# RAS p21 protein activator 1 (RASA1) in Sus scrofa

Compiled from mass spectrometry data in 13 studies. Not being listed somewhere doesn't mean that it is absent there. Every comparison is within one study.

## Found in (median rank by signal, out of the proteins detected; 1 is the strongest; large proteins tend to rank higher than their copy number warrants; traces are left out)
anterior pituitary cells — no. 820 of 6400 (1 study)
IPEC-J2 cells — no. 590 of 2000 (1 study)
IPEC-J2 cells (Sus scrofa with Salmonella enterica) — no. 650 of 2100 (1 study)
oocytes — no. 730 of 1700 (1 study)
pituitary gland — no. 1500 of 6400 (1 study)
cerebral cortex — no. 1500 of 4600 (1 study)
lung — no. 2200 of 6100 (1 study)
caudate nucleus — no. 2100 of 5100 (1 study)
pancreatic ductal organoids — no. 3000 of 8300 (1 study)
lung lower lobe — no. 2100 of 3200 (1 study)
left atrium — no. 2800 of 5200 (1 study)
lung — no. 2700 of 4600 (1 study)
right atrium — no. 2900 of 5200 (1 study)
right ventricle — no. 2900 of 5000 (1 study)
left ventricle — no. 2900 of 5000 (1 study)
liver — no. 3400 of 5600 (1 study)
pancreas — no. 4400 of 6900 (1 study)

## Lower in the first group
longissimus dorsi muscle of large-body Lijiang pigs | 6 months vs 0 months old, large-body Lijiang pigs | 2.7-fold (n=3)